Ubiquitin conjugation factor E4 B (Ube4b), Mus musculus (entries 1 to 158 of 317)

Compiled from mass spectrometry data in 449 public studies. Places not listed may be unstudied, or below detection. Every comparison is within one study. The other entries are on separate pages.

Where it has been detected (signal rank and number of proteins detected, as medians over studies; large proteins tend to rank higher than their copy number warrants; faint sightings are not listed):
  MIN6 cells; rank 650 of 8300 (1 study)
  ML-1 cells; rank 610 of 7000 (1 study)
  MH22a cells; rank 640 of 6300 (1 study)
  NSC-34 cells; rank 720 of 6300 (1 study)
  cortical neurons (Mus musculus with West Nile virus); rank 670 of 4800 (1 study)
  embryo head; rank 830 of 7400 (1 study)
  spermatogonia; rank 790 of 5900 (2 studies, 580 to 1000)
  somites; rank 1000 of 7500 (1 study)
  anterior presomitic mesoderm; rank 1000 of 7500 (1 study)
  posterior presomitic mesoderm; rank 1000 of 7400 (1 study)
  head; rank 1000 of 5800 (1 study)
  gastruloids; rank 930 of 5000 (1 study)
  cortical astrocytes; rank 1100 of 6500 (1 study)
  retinal progenitor cells; rank 940 of 4700 (1 study)
  activated CD4+ T cells; rank 950 of 4600 (2 studies, 840 to 1100)
  CGR8 cells; rank 1100 of 6000 (1 study)
  N9 microglia; rank 1200 of 6300 (1 study)
  spermatocytes; rank 1300 of 7000 (1 study)
  naive CD4+ T cells; rank 960 of 3800 (3 studies, 540 to 1700)
  spinal cord neural stem cells; rank 1200 of 5400 (1 study)
  blood progenitor cells; rank 1500 of 8300 (1 study)
  podocytes; rank 1400 of 7400 (1 study)
  LLC cells; rank 1300 of 5500 (1 study)
  neocortex; rank 1200 of 5100 (1 study)
  dorsal root ganglion; rank 1500 of 7900 (3 studies, 1000 to 2100)
  B16 cells; rank 1300 of 5600 (1 study)
  primary neurons; rank 1700 of 9200 (1 study)
  lung adenocarcinoma cells; rank 1400 of 5500 (1 study)
  Th2 cells; rank 1600 of 7200 (2 studies, 1200 to 1900)
  fibroblasts; rank 1500 of 6400 (2 studies, 1200 to 1800)
  embryonic stem cells; rank 1400 of 5000 (25 studies, middle half 1000 to 1800)
  CLU177 cells; rank 1200 of 4100 (1 study)
  round spermatids; rank 1500 of 6100 (2 studies, 1300 to 1800)
  RAW264.7 cells; rank 1500 of 5300 (3 studies, 1300 to 2300)
  Th17 cells; rank 1600 of 6000 (1 study)
  embryo; rank 1500 of 5400 (2 studies, 850 to 2200)
  cortical neurons; rank 1600 of 5800 (6 studies, 660 to 3000)
  B16-F10 cells; rank 1800 of 7400 (1 study)
  MutuDC cells; rank 1700 of 6400 (1 study)
  activated B cells; rank 2000 of 7800 (2 studies, 1700 to 2200)
  muscle stem cells; rank 1900 of 6900 (1 study)
  spinal cord stem cell cultures; rank 1600 of 4900 (1 study)
  B cells; rank 1900 of 6800 (2 studies, 1200 to 2500)
  morula; rank 1500 of 4300 (2 studies, 650 to 2300)
  cortical thymic epithelial cells; rank 1200 of 2900 (1 study)
  MPC3 cells; rank 1100 of 2500 (1 study)
  neural stem cells; rank 1500 of 4000 (3 studies, 1400 to 2100)
  lung fibroblasts; rank 2000 of 7100 (1 study)
  iKras PDAC cells; rank 1700 of 5100 (1 study)
  induced regulatory T cells; rank 1400 of 3800 (1 study)
  pericytes; rank 1700 of 5000 (1 study)
  E0771 cells; rank 1800 of 6000 (1 study)
  NIH-3T3 cells; rank 1700 of 5300 (6 studies, 1200 to 2500)
  LM3 cells; rank 1800 of 5800 (1 study)
  glomeruli; rank 2300 of 9700 (1 study)
  cytotoxic T cells; rank 1900 of 6600 (5 studies, 590 to 2400)
  pluripotent stem cells; rank 2000 of 7000 (1 study)
  preosteoclasts; rank 1800 of 5600 (1 study)
  pre-B cells; rank 1300 of 3100 (1 study)
  BMA3.1A7 cells; rank 1800 of 5500 (1 study)
  midbrain; rank 1700 of 5100 (1 study)
  tail tendon; rank 1200 of 2300 (1 study)
  hippocampal neurons; rank 2100 of 7300 (2 studies, 1800 to 2400)
  cardiac endothelial cells; rank 1200 of 2100 (1 study)
  colon epithelial cells; rank 2100 of 6800 (3 studies, 1500 to 4400)
  pancreatic epithelial cells; rank 1900 of 5400 (1 study)
  bone marrow neutrophils; rank 1500 of 3400 (1 study)
  blood myeloid cells; rank 2000 of 6000 (1 study)
  embryonic cerebral cortex; rank 2000 of 6200 (2 studies, 1700 to 2300)
  Ba/F3 cells; rank 1800 of 4900 (3 studies, 1700 to 1900)
  thymus; rank 2300 of 7800 (3 studies, 1500 to 2500)
  thalamus; rank 2400 of 8800 (1 study)
  MII oocytes; rank 1900 of 5200 (3 studies, 1600 to 2500)
  embryonic fibroblasts; rank 2100 of 6400 (20 studies, middle half 1200 to 2600)
  reticulocytes; rank 1200 of 2000 (1 study)
  BV-2 cells; rank 2100 of 6200 (3 studies, 1900 to 2600)
  IMG microglial cells; rank 2300 of 7700 (2 studies, 2100 to 2600)
  neural progenitor cells; rank 1800 of 4600 (2 studies, 1200 to 2400)
  bone marrow; rank 2300 of 7600 (2 studies, 1800 to 2900)
  tenocytes; rank 2100 of 6200 (1 study)
  lymph node T cells; rank 2300 of 7000 (1 study)
  bone marrow inflammatory monocytes; rank 2200 of 6700 (1 study)
  AML cells; rank 2000 of 5600 (1 study)
  testis; rank 2200 of 6600 (6 studies, 410 to 3700)
  mini-oocytes; rank 2100 of 6000 (1 study)
  Neuro-2a cells; rank 2300 of 6900 (3 studies, 1500 to 2600)
  MEF cells; rank 2000 of 5100 (1 study)
  NCU10K cells; rank 1700 of 3600 (1 study)
  fetal liver HSPCs; rank 1800 of 3800 (1 study)
  late 1-cell embryo; rank 2100 of 5200 (2 studies, 1800 to 2300)
  inhibitory forebrain neurons; rank 1800 of 3800 (1 study)
  T cells; rank 2400 of 6800 (2 studies, 2200 to 2600)
  γδT17 cells; rank 2300 of 6100 (1 study)
  late 2-cell embryo; rank 2100 of 5200 (2 studies, 2000 to 2200)
  CD8+ T cells; rank 2400 of 6600 (13 studies, middle half 1900 to 3100)
  C2C12 cells; rank 2300 of 6100 (2 studies)
  blastocyst; rank 2000 of 4400 (3 studies, 1400 to 2600)
  prefrontal cortex; rank 2300 of 5600 (4 studies, 1500 to 2600)
  2-cell embryo; rank 1400 of 2200 (1 study)
  bEnd.3 cells; rank 2200 of 5300 (2 studies, 2100 to 2400)
  bone marrow-derived macrophages; rank 2400 of 6200 (7 studies, 1100 to 3300)
  full-grown oocytes; rank 1900 of 3800 (2 studies, 1800 to 2000)
  8-cell embryo; rank 1900 of 3900 (2 studies, 1600 to 2200)
  immortalized bone marrow-derived macrophages; rank 2100 of 4800 (4 studies, 1200 to 2900)
  mast cells; rank 2500 of 6600 (1 study)
  skin fibroblasts; rank 2300 of 5400 (1 study)
  forebrain excitatory neurons; rank 2100 of 4700 (1 study)
  Pfa1 cells; rank 2000 of 4100 (1 study)
  Hoxb8-FL cells; rank 1600 of 2600 (1 study)
  cortex; rank 2300 of 5400 (2 studies, 1800 to 2800)
  bone marrow pro/pre-B cells; rank 2000 of 4200 (1 study)
  muscle satellite cells; rank 1600 of 2700 (1 study)
  oocytes; rank 2200 of 4800 (2 studies, 1800 to 2600)
  cardiac outflow tract; rank 2500 of 6200 (1 study)
  primary myoblasts; rank 2300 of 5000 (2 studies, 2200 to 2400)
  cortical cultures (Mus musculus with Human alphaherpesvirus 1); rank 2100 of 4100 (1 study)
  lens; rank 1800 of 3200 (1 study)
  spleen B cells; rank 2500 of 5900 (2 studies, 2300 to 2700)
  CD4+ T cells; rank 2700 of 7100 (7 studies, 1800 to 3300)
  bone marrow monocytes; rank 2100 of 4100 (1 study)
  brain; rank 2600 of 5800 (29 studies, middle half 1900 to 3100)
  hepatoma cells; rank 3100 of 8600 (1 study)
  nucleus accumbens; rank 2500 of 5400 (1 study)
  activated splenocytes; rank 2400 of 5000 (1 study)
  1-cell embryo; rank 1700 of 2500 (1 study)
  liver sinusoidal endothelial cells; rank 2800 of 6500 (1 study)
  Y1 cells; rank 2000 of 3400 (1 study)
  C2C12 myotubes; rank 2600 of 5400 (2 studies, 1500 to 3700)
  pancreatic cancer cells; rank 2900 of 7100 (1 study)
  cortical cultures; rank 2300 of 4200 (1 study)
  hippocampus; rank 2600 of 5500 (21 studies, middle half 2100 to 3400)
  pancreatic cancer organoids; rank 2500 of 5100 (1 study)
  corpus callosum; rank 2500 of 5100 (2 studies, 2300 to 2800)
  calvarial osteoblasts; rank 2500 of 4800 (1 study)
  visceral adipose tissue; rank 3300 of 8700 (1 study)
  liver endothelial cells; rank 2300 of 4100 (1 study)
  paw skin; rank 3000 of 6900 (2 studies)
  preCFU-E bone marrow progenitors; rank 2400 of 4400 (1 study)
  spinal cord macrophages; rank 3300 of 8400 (1 study)
  pancreas; rank 3000 of 7000 (3 studies, 570 to 3400)
  ileum; rank 2800 of 6100 (1 study)
  hepatocytes; rank 3200 of 7700 (2 studies, 1300 to 5100)
  ovary; rank 3000 of 6900 (2 studies, 2600 to 3400)
  subcutaneous adipose tissue; rank 3400 of 8700 (1 study)
  neural retina; rank 2900 of 6200 (2 studies, 2800 to 3100)
  cerebellum; rank 3000 of 6600 (5 studies, 2100 to 3600)
  cerebral cortex; rank 2800 of 5600 (12 studies, middle half 1600 to 3200)
  preMegE bone marrow progenitors; rank 2400 of 4200 (1 study)
  retina; rank 2900 of 5900 (6 studies, 1400 to 3200)
  striatum; rank 2900 of 6100 (6 studies, 1300 to 3900)
  T-cell blasts; rank 2400 of 4100 (1 study)
  spleen; rank 3100 of 7000 (10 studies, middle half 3000 to 3500)
  astrocytes; rank 3100 of 6800 (2 studies, 2000 to 4200)
  lineage-negative bone marrow cells; rank 2400 of 4000 (1 study)
  sciatic nerve; rank 3000 of 6400 (5 studies, 1300 to 3200)
  epididymal white adipose tissue; rank 2900 of 5900 (2 studies, 2600 to 3200)
  soleus muscle; rank 2700 of 4900 (2 studies, 1900 to 3400)
  naive CD8+ T cells; rank 2600 of 4700 (2 studies, 2500 to 2800)